# Gallus gallus S100A11, Protein S100-A11 [P24479]

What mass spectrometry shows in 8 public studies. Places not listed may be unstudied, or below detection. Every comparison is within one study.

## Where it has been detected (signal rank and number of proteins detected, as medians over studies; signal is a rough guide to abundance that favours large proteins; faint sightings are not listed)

• embryonic fibroblasts	rank 360 of 2300 (1 study)
• skeletal muscle	rank 310 of 1000 (1 study)
• egg tooth	rank 400 of 1400 (1 study)
• upper beak epithelium	rank 480 of 1500 (1 study)
• midbrain	rank 1700 of 5800 (1 study)
• liver	rank 1900 of 5300 (1 study)
• bursa of Fabricius (Gallus gallus with Reticuloendotheliosis virus)	rank 2000 of 5600 (1 study)
• brain	rank 2400 of 6300 (1 study)

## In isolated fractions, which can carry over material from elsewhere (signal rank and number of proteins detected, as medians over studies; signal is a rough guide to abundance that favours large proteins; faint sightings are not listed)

• pectoralis major muscle, sarcoplasmic reticulum	rank 510 of 1700 (1 study)